# Chlorocebus sabaeus SLIRP, SRA stem-loop interacting RNA binding protein

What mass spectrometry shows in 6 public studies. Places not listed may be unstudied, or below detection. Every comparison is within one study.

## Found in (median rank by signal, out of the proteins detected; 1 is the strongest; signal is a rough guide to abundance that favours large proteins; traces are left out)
COS-7 cells | no. 1100 of 7900 (1 study)
Vero E6 cells (Chlorocebus sabaeus with Severe acute respiratory syndrome coronavirus 2) | no. 1000 of 4300 (4 studies, 790 to 2600)
Vero E6 cells | no. 2700 of 6100 (1 study)

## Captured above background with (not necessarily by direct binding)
GFP-Rac1 Q61L pull-down vs GFP alone — anti-GFP pull-downs from transfected COS7 cells — 14× (n=3)
GFP-Rac1 P29S/Q61L pull-down vs GFP alone — anti-GFP pull-downs from transfected COS7 cells — 14× (n=3)